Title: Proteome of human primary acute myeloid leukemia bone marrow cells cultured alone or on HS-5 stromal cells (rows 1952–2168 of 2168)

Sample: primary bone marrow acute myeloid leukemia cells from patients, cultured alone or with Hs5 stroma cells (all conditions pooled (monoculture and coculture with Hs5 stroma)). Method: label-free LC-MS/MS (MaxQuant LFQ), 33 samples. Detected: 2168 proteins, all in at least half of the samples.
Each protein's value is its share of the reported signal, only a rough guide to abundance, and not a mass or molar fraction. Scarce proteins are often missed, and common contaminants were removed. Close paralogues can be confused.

1952. DNAJC10: 19 ppm, found in 27 of 33
1953. GOLPH3: 19 ppm, found in 21 of 33
1954. TLE3: 19 ppm, found in 25 of 33
1955. PREX1: 19 ppm, found in 23 of 33
1956. COQ5: 19 ppm, found in 17 of 33
1957. LGALS8: 19 ppm, found in 21 of 33
1958. TPRKB: 19 ppm, found in 22 of 33
1959. NUP35: 19 ppm, found in 19 of 33
1960. EEFSEC: 19 ppm, found in 21 of 33
1961. TIA1: 18 ppm, found in 20 of 33
1962. IDE: 18 ppm, found in 20 of 33
1963. VAC14: 18 ppm, found in 26 of 33
1964. PAK1: 18 ppm, found in 19 of 33
1965. CTR9: 18 ppm, found in 22 of 33
1966. NIP7: 18 ppm, found in 18 of 33
1967. APOOL: 18 ppm, found in 21 of 33
1968. PPME1: 18 ppm, found in 22 of 33
1969. PIP4K2A: 18 ppm, found in 20 of 33
1970. USP39: 18 ppm, found in 23 of 33
1971. WDR36: 18 ppm, found in 23 of 33
1972. FYB1: 18 ppm, found in 21 of 33
1973. VPS18: 18 ppm, found in 24 of 33
1974. PGM3: 18 ppm, found in 18 of 33
1975. STUB1: 18 ppm, found in 20 of 33
1976. KPNA1: 18 ppm, found in 25 of 33
1977. DNAJA3: 18 ppm, found in 20 of 33
1978. UAP1: 18 ppm, found in 18 of 33
1979. CARHSP1: 18 ppm, found in 19 of 33
1980. TACC3: 17 ppm, found in 18 of 33
1981. PRKCB: 17 ppm, found in 17 of 33
1982. ABRAXAS2: 17 ppm, found in 23 of 33
1983. PAPOLA: 17 ppm, found in 21 of 33
1984. RBBP5: 17 ppm, found in 18 of 33
1985. HSPA13: 17 ppm, found in 20 of 33
1986. DDRGK1: 17 ppm, found in 22 of 33
1987. ANKRD13A: 17 ppm, found in 19 of 33
1988. RNASEH2B: 17 ppm, found in 18 of 33
1989. RANBP9: 17 ppm, found in 24 of 33
1990. ARL3: 17 ppm, found in 19 of 33
1991. FIS1: 17 ppm, found in 23 of 33
1992. RABL6: 17 ppm, found in 21 of 33
1993. PPIL3: 17 ppm, found in 18 of 33
1994. KDM3B: 17 ppm, found in 21 of 33
1995. SH3GLB2: 17 ppm, found in 21 of 33
1996. DHX38: 16 ppm, found in 23 of 33
1997. ACOX1: 16 ppm, found in 21 of 33
1998. STAMBP: 16 ppm, found in 17 of 33
1999. EXOSC5: 16 ppm, found in 18 of 33
2000. ACOT7: 16 ppm, found in 17 of 33
2001. ITGAL: 16 ppm, found in 18 of 33
2002. TP53RK: 16 ppm, found in 17 of 33
2003. CHAMP1: 16 ppm, found in 22 of 33
2004. ABCF3: 16 ppm, found in 20 of 33
2005. UBQLN2: 16 ppm, found in 23 of 33
2006. PRPF31: 16 ppm, found in 23 of 33
2007. ARHGEF7: 16 ppm, found in 18 of 33
2008. HSPBP1: 16 ppm, found in 21 of 33
2009. CLPB: 16 ppm, found in 18 of 33
2010. ACYP1: 16 ppm, found in 17 of 33
2011. NAGA: 16 ppm, found in 20 of 33
2012. CIAO1: 16 ppm, found in 23 of 33
2013. NCOR1: 16 ppm, found in 23 of 33
2014. ARRB2: 16 ppm, found in 18 of 33
2015. ARHGAP15: 16 ppm, found in 18 of 33
2016. NUFIP2: 16 ppm, found in 18 of 33
2017. PPP4R1: 16 ppm, found in 26 of 33
2018. EIPR1: 16 ppm, found in 17 of 33
2019. NUDCD2: 16 ppm, found in 17 of 33
2020. NCAPD2: 16 ppm, found in 18 of 33
2021. ZC3H11A: 16 ppm, found in 19 of 33
2022. GTF2F1: 16 ppm, found in 18 of 33
2023. TSR1: 16 ppm, found in 18 of 33
2024. ARL2: 16 ppm, found in 20 of 33
2025. QNG1: 16 ppm, found in 20 of 33
2026. THOC7: 16 ppm, found in 19 of 33
2027. FLOT2: 15 ppm, found in 20 of 33
2028. ETFDH: 15 ppm, found in 17 of 33
2029. GOLGA2: 15 ppm, found in 23 of 33
2030. HGH1: 15 ppm, found in 18 of 33
2031. ERGIC1: 15 ppm, found in 17 of 33
2032. COQ6: 15 ppm, found in 20 of 33
2033. VPS26B: 15 ppm, found in 19 of 33
2034. DNAJC11: 15 ppm, found in 20 of 33
2035. HEATR1: 15 ppm, found in 22 of 33
2036. TMED3: 15 ppm, found in 21 of 33
2037. RRAGA/RRAGB: 15 ppm, found in 20 of 33
2038. DCAF7: 15 ppm, found in 20 of 33
2039. NME3: 15 ppm, found in 17 of 33
2040. LACTB2: 15 ppm, found in 19 of 33
2041. SCLY: 15 ppm, found in 17 of 33
2042. ELP1: 15 ppm, found in 21 of 33
2043. DHODH: 15 ppm, found in 18 of 33
2044. SNF8: 15 ppm, found in 23 of 33
2045. ARFGAP1: 15 ppm, found in 17 of 33
2046. SEC24B: 15 ppm, found in 23 of 33
2047. NUBP2: 15 ppm, found in 20 of 33
2048. MRPL19: 15 ppm, found in 21 of 33
2049. GCLM: 15 ppm, found in 21 of 33
2050. CASP8: 14 ppm, found in 20 of 33
2051. MARCKSL1: 14 ppm, found in 18 of 33
2052. FLYWCH2: 14 ppm, found in 20 of 33
2053. PYM1: 14 ppm, found in 19 of 33
2054. CLPX: 14 ppm, found in 18 of 33
2055. RRS1: 14 ppm, found in 19 of 33
2056. PTCD3: 14 ppm, found in 19 of 33
2057. KYAT3: 14 ppm, found in 19 of 33
2058. PKN1: 14 ppm, found in 17 of 33
2059. NLE1: 14 ppm, found in 22 of 33
2060. RGS14: 14 ppm, found in 22 of 33
2061. NCBP3: 14 ppm, found in 21 of 33
2062. XAB2: 14 ppm, found in 17 of 33
2063. TBC1D15: 14 ppm, found in 20 of 33
2064. EXOSC7: 14 ppm, found in 18 of 33
2065. TERF2: 14 ppm, found in 19 of 33
2066. EMC1: 14 ppm, found in 18 of 33
2067. HMOX2: 14 ppm, found in 17 of 33
2068. CNOT9: 14 ppm, found in 21 of 33
2069. PDCL3: 14 ppm, found in 18 of 33
2070. STAM2: 14 ppm, found in 19 of 33
2071. UBR7: 14 ppm, found in 20 of 33
2072. IWS1: 14 ppm, found in 19 of 33
2073. THOC3: 13 ppm, found in 19 of 33
2074. ACADSB: 13 ppm, found in 17 of 33
2075. ARHGEF18: 13 ppm, found in 17 of 33
2076. FAF2: 13 ppm, found in 18 of 33
2077. IKBKB: 13 ppm, found in 20 of 33
2078. WAPL: 13 ppm, found in 23 of 33
2079. EXOC2: 13 ppm, found in 21 of 33
2080. EFL1: 13 ppm, found in 20 of 33
2081. HDDC3: 13 ppm, found in 20 of 33
2082. RPRD2: 13 ppm, found in 20 of 33
2083. PAAF1: 13 ppm, found in 19 of 33
2084. TRIR: 13 ppm, found in 21 of 33
2085. MACROD1: 13 ppm, found in 17 of 33
2086. FTO: 13 ppm, found in 19 of 33
2087. CBL: 13 ppm, found in 17 of 33
2088. DDX47: 13 ppm, found in 19 of 33
2089. AARS2: 13 ppm, found in 22 of 33
2090. PIK3CD: 13 ppm, found in 20 of 33
2091. BYSL: 13 ppm, found in 19 of 33
2092. PTPRE: 13 ppm, found in 17 of 33
2093. HSD17B8: 13 ppm, found in 17 of 33
2094. SYNE3: 13 ppm, found in 18 of 33
2095. ACY1: 13 ppm, found in 17 of 33
2096. TRMT1: 13 ppm, found in 21 of 33
2097. ARMC10: 13 ppm, found in 18 of 33
2098. WDR44: 12 ppm, found in 20 of 33
2099. UTRN: 12 ppm, found in 18 of 33
2100. DYNLT1: 12 ppm, found in 17 of 33
2101. ZW10: 12 ppm, found in 18 of 33
2102. RABEP1: 12 ppm, found in 18 of 33
2103. FOXK1: 12 ppm, found in 17 of 33
2104. GCLC: 12 ppm, found in 21 of 33
2105. PTX3: 12 ppm, found in 18 of 33
2106. REL: 12 ppm, found in 21 of 33
2107. MRPL15: 12 ppm, found in 17 of 33
2108. CSTF2T: 12 ppm, found in 20 of 33
2109. SAP130: 12 ppm, found in 18 of 33
2110. RAB1A: 12 ppm, found in 19 of 33
2111. GMPR2: 12 ppm, found in 18 of 33
2112. ISY1: 12 ppm, found in 20 of 33
2113. UHRF1: 12 ppm, found in 17 of 33
2114. PRRC2C: 11 ppm, found in 17 of 33
2115. HSPA14: 11 ppm, found in 21 of 33
2116. NUP153: 11 ppm, found in 17 of 33
2117. LPCAT1: 11 ppm, found in 17 of 33
2118. AAK1: 11 ppm, found in 19 of 33
2119. OGT: 11 ppm, found in 25 of 33
2120. IRF5: 11 ppm, found in 17 of 33
2121. NBN: 11 ppm, found in 17 of 33
2122. RBM7: 11 ppm, found in 17 of 33
2123. STRN4: 11 ppm, found in 19 of 33
2124. PPP4R2: 11 ppm, found in 19 of 33
2125. UBE3A: 11 ppm, found in 19 of 33
2126. DNAAF10: 11 ppm, found in 17 of 33
2127. XPO5: 11 ppm, found in 19 of 33
2128. CUL4A: 11 ppm, found in 19 of 33
2129. SHOC2: 11 ppm, found in 18 of 33
2130. GON7: 11 ppm, found in 20 of 33
2131. TBC1D9B: 11 ppm, found in 17 of 33
2132. HTRA2: 11 ppm, found in 17 of 33
2133. STAU1: 10 ppm, found in 17 of 33
2134. GNA13: 10 ppm, found in 17 of 33
2135. PIGK: 10 ppm, found in 18 of 33
2136. WNK1: 10 ppm, found in 19 of 33
2137. NCK1: 10 ppm, found in 18 of 33
2138. TRMT6: 10 ppm, found in 17 of 33
2139. SKIC2: 10 ppm, found in 17 of 33
2140. CETN2: 10 ppm, found in 17 of 33
2141. NUP85: 9.8 ppm, found in 17 of 33
2142. COA6: 9.8 ppm, found in 17 of 33
2143. DDX41: 9.5 ppm, found in 18 of 33
2144. ZNF638: 9.5 ppm, found in 17 of 33
2145. CCDC88A: 9.4 ppm, found in 18 of 33
2146. TTC38: 9.3 ppm, found in 17 of 33
2147. RIPK1: 9.2 ppm, found in 17 of 33
2148. GNL1: 9.2 ppm, found in 17 of 33
2149. MAP7D1: 9.1 ppm, found in 18 of 33
2150. DDX20: 8.9 ppm, found in 17 of 33
2151. VPS16: 8.7 ppm, found in 18 of 33
2152. DCTN4: 8.6 ppm, found in 17 of 33
2153. SSU72: 8.5 ppm, found in 17 of 33
2154. TOE1: 8.4 ppm, found in 17 of 33
2155. KPNA6: 8.4 ppm, found in 17 of 33
2156. ADRM1: 8.3 ppm, found in 17 of 33
2157. EXOC4: 8.3 ppm, found in 17 of 33
2158. INTS11: 8.3 ppm, found in 17 of 33
2159. AGL: 8.3 ppm, found in 17 of 33
2160. PANK4: 8.1 ppm, found in 20 of 33
2161. RPAP3: 8 ppm, found in 17 of 33
2162. WDR26: 8 ppm, found in 20 of 33
2163. HDDC2: 7.8 ppm, found in 18 of 33
2164. TMED1: 7.7 ppm, found in 18 of 33
2165. UTP14A: 7.3 ppm, found in 17 of 33
2166. CRAT: 6.9 ppm, found in 18 of 33
2167. BRAT1: 5.6 ppm, found in 19 of 33
2168. MRPS9: 5.4 ppm, found in 17 of 33